Fhod3 (FH1/FH2 domain-containing protein 3), Mus musculus

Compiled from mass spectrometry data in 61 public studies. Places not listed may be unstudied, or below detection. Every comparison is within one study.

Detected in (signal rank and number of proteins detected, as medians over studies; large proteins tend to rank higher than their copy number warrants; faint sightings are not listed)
heart left ventricle  rank 1000 of 4600 (4 studies, 590 to 1500)
right ventricle  rank 1500 of 4900 (3 studies, 1300 to 2000)
left atrium  rank 1500 of 5300 (2 studies, 1300 to 1700)
cardiomyocytes  rank 1700 of 5800 (2 studies, 830 to 2500)
bone marrow  rank 1900 of 6200 (1 study)
right atrium  rank 1800 of 5500 (2 studies, 1700 to 1800)
heart  rank 1600 of 4300 (24 studies, middle half 1300 to 2300)
left ventricle  rank 1700 of 4900 (4 studies, 1300 to 2200)
MIN6 cells  rank 2500 of 8300 (1 study)
pelvis  rank 2500 of 6100 (1 study)
femur  rank 2700 of 6200 (1 study)
podocytes  rank 3300 of 7400 (1 study)
retina  rank 2600 of 4500 (3 studies, 2600 to 3000)
full-grown oocytes  rank 2600 of 4200 (1 study)
calvaria  rank 2800 of 4600 (1 study)
MH22a cells  rank 3500 of 6300 (1 study)
subcutaneous white adipose tissue  rank 3600 of 6100 (1 study)
frontal cortex  rank 3400 of 5400 (2 studies, 2800 to 4000)
gonadal adipose tissue  rank 3800 of 6400 (1 study)
forearm bone  rank 3900 of 6400 (1 study)
cardiac outflow tract  rank 4100 of 6200 (1 study)
thalamus  rank 4900 of 8800 (1 study)
diaphragm  rank 4100 of 6100 (1 study)
cortical neurons  rank 4900 of 8600 (1 study)
cerebral cortex  rank 5100 of 8600 (1 study)
brain  rank 5100 of 7800 (5 studies, 3900 to 6500)
primary neurons  rank 6000 of 9200 (1 study)
kidney  rank 6200 of 9400 (2 studies, 5200 to 7200)

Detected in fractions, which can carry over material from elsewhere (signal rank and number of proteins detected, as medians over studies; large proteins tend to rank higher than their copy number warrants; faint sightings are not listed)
heart, membranes  rank 720 of 4900 (1 study)
heart left ventricle, soluble fraction  rank 680 of 3800 (1 study)

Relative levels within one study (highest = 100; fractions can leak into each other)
bone marrow 100, spleen 85, heart 46, subcutaneous white adipose tissue 28, down to kidney 19

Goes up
Alpk3 W1538X mutant (control AAV9) vs wild type — hearts of adult C57BL/6J mice — 1.6-fold (n=5)

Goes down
heterozygous Chchd10 mutant knock-in vs wild type — heart tissue of mice — 2.1-fold (n=4)
cardiac-specific Cox10 knockout vs wild type — heart of young mice — 1.3-fold (n=5)
AAV wild-type Rbm20 vs PBS, in wild-type mice — hearts of mice — 1.3-fold (n=4)
6-AN/Cys@ZIF-8 (24 h) vs untreated — mouse Hepa1-6 hepatoma cells — 2-fold (n=4)
CMTR1 conditional knockout (Emx1-Cre) vs wild type — hippocampus of 10-week-old male mice — 1.5-fold (n=4)
tirapazamine-resistant subline (kept in 5 µM tirapazamine) vs parental line — mouse MH22a hepatoma cells — 1.5-fold (n=3)
4F mini-oocytes (day 21) vs in vivo fully grown oocytes — oocyte-like cells (mini-oocytes) induced in culture from mouse embryonic stem cells vs fully grown oocytes collected from ovaries of mice — 4.3-fold (n=3)
8F mini-oocytes (day 21) vs in vivo fully grown oocytes — oocyte-like cells (mini-oocytes) induced in culture from mouse embryonic stem cells vs fully grown oocytes collected from ovaries of mice — 5.9-fold (n=3)
Pkp2 conditional knockout vs control — right ventricle of mice — 1.3-fold (n=5)

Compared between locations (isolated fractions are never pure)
cranial vs spinal motor neurons, both untreated at 0 h — Mus musculus — 1.6-fold higher (n=2)
nucleus vs whole cell input — mouse neural stem cells — 2-fold higher (n=4)
nucleus vs cytosol — mouse neural stem cells — 1.9-fold higher (n=4)
right atrium vs right ventricle — heart tissue of mice — 1.8-fold lower (n=3)

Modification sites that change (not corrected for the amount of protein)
S345 phosphorylation (Q76LL6): enalapril and metoprolol vs saline, in sham-operated mice — left ventricle tissue of adult mice — 4.4-fold lower (n=6)
S345 phosphorylation (Q76LL6): compound 258 (30 min) vs vehicle (30 min) — muscle bundles of mice — 2.7-fold higher (n=5)
S367 phosphorylation (Q76LL6): enalapril and metoprolol vs saline, in sham-operated mice — left ventricle tissue of adult mice — 6.5-fold lower (n=6)